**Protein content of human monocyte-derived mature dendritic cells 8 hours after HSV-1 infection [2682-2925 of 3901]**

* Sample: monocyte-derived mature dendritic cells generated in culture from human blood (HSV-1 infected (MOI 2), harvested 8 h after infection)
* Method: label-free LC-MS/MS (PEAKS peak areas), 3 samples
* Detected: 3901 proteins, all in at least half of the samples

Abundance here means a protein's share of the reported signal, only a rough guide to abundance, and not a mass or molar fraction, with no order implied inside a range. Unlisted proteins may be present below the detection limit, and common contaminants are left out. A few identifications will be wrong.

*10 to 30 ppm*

| gene | accession | matched species |
| --- | --- | --- |
| ABCF2 | Q9UG63 | Homo sapiens |
| ACACA | Q13085 | Homo sapiens |
| ACSL5 | Q9ULC5 | Homo sapiens |
| ADAM10 | O14672 | Homo sapiens |
| ADD1 | E7EV99 | Homo sapiens |
| ADO | Q96SZ5 | Homo sapiens |
| AK4 | P27144 | Homo sapiens |
| ALDH3B1 | P43353 | Homo sapiens |
| AP1S1 | H7C1E4 | Homo sapiens |
| APOBEC3G | Q9HC16 | Homo sapiens |
| ARHGAP26 | Q9UNA1 | Homo sapiens |
| ARID1A | O14497 | Homo sapiens |
| ARMC1 | Q9NVT9 | Homo sapiens |
| ASPSCR1 | Q9BZE9 | Homo sapiens |
| ATP6AP2 | A0A1B0GVC7 | Homo sapiens |
| ATXN10 | Q9UBB4 | Homo sapiens |
| AUP1 | Q9Y679 | Homo sapiens |
| AVL9 | Q8NBF6 | Homo sapiens |
| BAG5 | Q9UL15 | Homo sapiens |
| BECN1 | Q14457 | Homo sapiens |
| BLTP3B | A0JNW5 | Homo sapiens |
| BORCS5 | Q969J3 | Homo sapiens |
| C18orf8 | K7ENL9 | Homo sapiens |
| C6orf106 | Q5TH58 | Homo sapiens |
| C6orf47 | O95873 | Homo sapiens |
| CCL17 | Q92583 | Homo sapiens |
| CCM2 | A0A0A0MT72 | Homo sapiens |
| CD200R1 | Q8TD46 | Homo sapiens |
| CD2AP | Q9Y5K6 | Homo sapiens |
| CD36 | E7EU05 | Homo sapiens |
| CD82 | P27701 | Homo sapiens |
| CDK7 | D6R9G1 | Homo sapiens |
| CGN | Q9P2M7 | Homo sapiens |
| CHMP2A | O43633 | Homo sapiens |
| CHMP3 | Q9Y3E7 | Homo sapiens |
| CLIP2 | Q9UDT6 | Homo sapiens |
| CLMN | Q96JQ2 | Homo sapiens |
| CLPB | Q9H078 | Homo sapiens |
| CMC1 | H7C3D8 | Homo sapiens |
| CNOT7 | Q9UIV1 | Homo sapiens |
| COG3 | Q96JB2 | Homo sapiens |
| COPS7A | Q9UBW8 | Homo sapiens |
| CORO7 | P57737 | Homo sapiens |
| CPSF4 | C9JEV9 | Homo sapiens |
| CRAT | P43155 | Homo sapiens |
| CUL3 | Q13618 | Homo sapiens |
| DAP3 | P51398 | Homo sapiens |
| DFFA | O00273 | Homo sapiens |
| DHRS4 | Q9BTZ2 | Homo sapiens |
| DMXL2 | Q8TDJ6 | Homo sapiens |
| DNAH5 | Q8TE73 | Homo sapiens |
| DOHH | Q9BU89 | Homo sapiens |
| DOK1 | Q99704 | Homo sapiens |
| DRG1 | Q9Y295 | Homo sapiens |
| DSP | P15924 | Homo sapiens |
| DTX3L | Q8TDB6 | Homo sapiens |
| DUT | P33316 | Homo sapiens |
| EBP | Q15125 | Homo sapiens |
| EIF1AY | O14602 | Homo sapiens |
| ELOVL1 | Q9BW60 | Homo sapiens |
| EMC3 | Q9P0I2 | Homo sapiens |
| EMC7 | Q9NPA0 | Homo sapiens |
| ENPP4 | Q9Y6X5 | Homo sapiens |
| ERLIN1 | O75477 | Homo sapiens |
| EXOC7 | A0A0A0MSB8 | Homo sapiens |
| FAHD2A | Q96GK7 | Homo sapiens |
| FAM98A | Q8NCA5 | Homo sapiens |
| FBXL18 | Q96ME1 | Homo sapiens |
| FCER2 | K3W4U1 | Homo sapiens |
| FDX1 | P10109 | Homo sapiens |
| FDXR | A0A0C4DFN8 | Homo sapiens |
| FHIP2A | Q5W0V3 | Homo sapiens |
| FN3KRP | Q9HA64 | Homo sapiens |
| GCC2 | Q8IWJ2 | Homo sapiens |
| GIGYF2 | Q6Y7W6 | Homo sapiens |
| gM | P04288 | Human herpesvirus 1 |
| GMDS | O60547 | Homo sapiens |
| hCG_1984214 | I3L0E3 | Homo sapiens |
| HDHD2 | Q9H0R4 | Homo sapiens |
| HIBCH | Q6NVY1 | Homo sapiens |
| HIKESHI | Q53FT3 | Homo sapiens |
| HLA-B | P01889 | Homo sapiens |
| HS2ST1 | Q7LGA3 | Homo sapiens |
| HSPBP1 | Q9NZL4 | Homo sapiens |
| HYPK | Q9NX55 | Homo sapiens |
| IKZF1 | Q13422 | Homo sapiens |
| JUNB | P17275 | Homo sapiens |
| KEAP1 | Q14145 | Homo sapiens |
| L3MBTL4 | F8W9S8 | Homo sapiens |
| LARP4B | Q92615 | Homo sapiens |
| LARP7 | Q4G0J3 | Homo sapiens |
| LDHAL6A | A0A087WUM2 | Homo sapiens |
| LIMCH1 | Q9UPQ0 | Homo sapiens |
| LRRC8C | Q8TDW0 | Homo sapiens |
| LSM1 | O15116 | Homo sapiens |
| MACF1 | H3BQK9 | Homo sapiens |
| MAN2A1 | Q16706 | Homo sapiens |
| MAP7D1 | Q3KQU3 | Homo sapiens |
| MARK2 | E7ETY4 | Homo sapiens |
| MCM2 | H0Y8E6 | Homo sapiens |
| MEAK7 | Q6P9B6 | Homo sapiens |
| MECP2 | P51608 | Homo sapiens |
| MELTF | P08582 | Homo sapiens |
| METAP2 | P50579 | Homo sapiens |
| MICALL1 | Q8N3F8 | Homo sapiens |
| MICOS13 | Q5XKP0 | Homo sapiens |
| MLEC | Q14165 | Homo sapiens |
| MLYCD | O95822 | Homo sapiens |
| MPP1 | Q00013 | Homo sapiens |
| MRE11 | F8W7U8 | Homo sapiens |
| MRI1 | Q9BV20 | Homo sapiens |
| MRPL15 | Q9P015 | Homo sapiens |
| MRPL24 | Q96A35 | Homo sapiens |
| MRPL44 | Q9H9J2 | Homo sapiens |
| MRPS18B | Q9Y676 | Homo sapiens |
| MRPS22 | P82650 | Homo sapiens |
| MRPS30 | Q9NP92 | Homo sapiens |
| MTHFR | P42898 | Homo sapiens |
| MTOR | P42345 | Homo sapiens |
| MVB12A | E9PQA6 | Homo sapiens |
| MVK | F5H8H2 | Homo sapiens |
| MYD88 | A0A0A0MS70 | Homo sapiens |
| MYL6B | P14649 | Homo sapiens |
| NADK2 | Q4G0N4 | Homo sapiens |
| NCK1 | P16333 | Homo sapiens |
| NEMF | O60524 | Homo sapiens |
| NFS1 | Q9Y697 | Homo sapiens |
| NHLRC2 | Q8NBF2 | Homo sapiens |
| NHP2 | D6RC52 | Homo sapiens |
| NMRK1 | Q9NWW6 | Homo sapiens |
| NR3C1 | P04150 | Homo sapiens |
| NUDCD1 | Q96RS6 | Homo sapiens |
| NUMB | P49757 | Homo sapiens |
| NUP160 | Q12769 | Homo sapiens |
| NUP58 | H7BYF2 | Homo sapiens |
| NUP98 | P52948 | Homo sapiens |
| OPTN | Q96CV9 | Homo sapiens |
| OXA1L | S4R3Q9 | Homo sapiens |
| PAIP2 | Q9BPZ3 | Homo sapiens |
| PAN3 | Q58A45 | Homo sapiens |
| PAPSS2 | O95340 | Homo sapiens |
| PARVB | Q9HBI1 | Homo sapiens |
| PDHX | O00330 | Homo sapiens |
| PDLIM2 | Q96JY6 | Homo sapiens |
| PDPR | Q8NCN5 | Homo sapiens |
| PHKB | Q93100 | Homo sapiens |
| PITHD1 | Q9GZP4 | Homo sapiens |
| PLOD1 | Q02809 | Homo sapiens |
| PML | P29590 | Homo sapiens |
| POLR2E | A0A087WVZ9 | Homo sapiens |
| PPCDC | H3BSE3 | Homo sapiens |
| PPIG | Q13427 | Homo sapiens |
| PPME1 | Q9Y570 | Homo sapiens |
| PPP1R11 | O60927 | Homo sapiens |
| PPP1R8 | Q12972 | Homo sapiens |
| PPP2R5A | Q15172 | Homo sapiens |
| PPP3R1 | F6U1T9 | Homo sapiens |
| PPP4R2 | Q9NY27 | Homo sapiens |
| PRKAA2 | A0A087WXX9 | Homo sapiens |
| PRKAG1 | F8VYY9 | Homo sapiens |
| PRP4K | Q13523 | Homo sapiens |
| PSIP1 | O75475 | Homo sapiens |
| PSTPIP1 | O43586 | Homo sapiens |
| PUDP | E7EVH9 | Homo sapiens |
| QTRT1 | Q9BXR0 | Homo sapiens |
| RAB2B | Q8WUD1 | Homo sapiens |
| RAB43 | Q86YS6 | Homo sapiens |
| RABEP1 | Q15276 | Homo sapiens |
| RANBP10 | R4GMX8 | Homo sapiens |
| RASAL2 | Q9UJF2 | Homo sapiens |
| RBBP7 | Q16576 | Homo sapiens |
| RBM22 | Q9NW64 | Homo sapiens |
| RBM26 | Q5T8P6 | Homo sapiens |
| RENBP | A6NKZ2 | Homo sapiens |
| RNF31 | Q96EP0 | Homo sapiens |
| RPS4Y1 | C9JEH7 | Homo sapiens |
| SAP18 | H7BZW6 | Homo sapiens |
| SCLY | A0A0A0MQU4 | Homo sapiens |
| SDC2 | E5RJB8 | Homo sapiens |
| SESN3 | P58005 | Homo sapiens |
| SFXN1 | Q9H9B4 | Homo sapiens |
| SGSH | P51688 | Homo sapiens |
| SH3GLB2 | B7ZC38 | Homo sapiens |
| SHC1 | P29353 | Homo sapiens |
| SHOC2 | Q9UQ13 | Homo sapiens |
| SIPA1 | Q96FS4 | Homo sapiens |
| SIRT2 | Q8IXJ6 | Homo sapiens |
| SKIC2 | Q15477 | Homo sapiens |
| SLAIN2 | Q9P270 | Homo sapiens |
| SLAMF1 | Q13291 | Homo sapiens |
| SLC1A4 | P43007 | Homo sapiens |
| SLC1A5 | Q15758 | Homo sapiens |
| SLC25A19 | Q9HC21 | Homo sapiens |
| SLC25A40 | Q8TBP6 | Homo sapiens |
| SLC27A4 | Q6P1M0 | Homo sapiens |
| SLTM | Q9NWH9 | Homo sapiens |
| SMARCA4 | P51532 | Homo sapiens |
| SMARCC2 | Q8TAQ2 | Homo sapiens |
| SMG8 | Q8ND04 | Homo sapiens |
| SNAP29 | O95721 | Homo sapiens |
| SPTBN4 | C9JY79 | Homo sapiens |
| SQLE | E7EVQ6 | Homo sapiens |
| SSH1 | Q8WYL5 | Homo sapiens |
| ST3GAL1 | Q11201 | Homo sapiens |
| STARD7 | Q9NQZ5 | Homo sapiens |
| STAT4 | Q14765 | Homo sapiens |
| STAU1 | O95793 | Homo sapiens |
| TBC1D15 | Q8TC07 | Homo sapiens |
| TBCE | Q15813 | Homo sapiens |
| TCF25 | Q9BQ70 | Homo sapiens |
| THOC2 | A0A0C4DG98 | Homo sapiens |
| TMED8 | Q6PL24 | Homo sapiens |
| TMEM214 | Q6NUQ4 | Homo sapiens |
| TMEM41A | Q96HV5 | Homo sapiens |
| TNFAIP8L2 | Q6P589 | Homo sapiens |
| TOR3A | Q9H497 | Homo sapiens |
| TRAF2 | Q12933 | Homo sapiens |
| TRAPPC1 | Q9Y5R8 | Homo sapiens |
| TRAPPC12 | Q8WVT3 | Homo sapiens |
| TRAPPC13 | A5PLN9 | Homo sapiens |
| TRIM4 | Q9C037 | Homo sapiens |
| TRIP12 | Q14669 | Homo sapiens |
| TRM1 | P10212 | Human herpesvirus 1 |
| TRMT10C | Q7L0Y3 | Homo sapiens |
| TRMT1L | Q7Z2T5 | Homo sapiens |
| TTC39A | D3DQ30 | Homo sapiens |
| TUBGCP2 | Q9BSJ2 | Homo sapiens |
| TXNDC9 | O14530 | Homo sapiens |
| UBE4A | Q14139 | Homo sapiens |
| UBL5 | Q9BZL1 | Homo sapiens |
| UBQLN4 | Q9NRR5 | Homo sapiens |
| UBXN7 | O94888 | Homo sapiens |
| UL41 | P10225 | Human herpesvirus 1 |
| USP25 | Q9UHP3 | Homo sapiens |
| VCPIP1 | Q96JH7 | Homo sapiens |
| VPS41 | P49754 | Homo sapiens |
| WDR48 | Q8TAF3 | Homo sapiens |
| XPO5 | Q9HAV4 | Homo sapiens |
| XPOT | O43592 | Homo sapiens |
| YIPF3 | D6RFI3 | Homo sapiens |
| YY1 | P25490 | Homo sapiens |
| ZNF326 | Q5BKZ1 | Homo sapiens |
| ZNF706 | Q9Y5V0 | Homo sapiens |
| ZRANB2 | O95218 | Homo sapiens |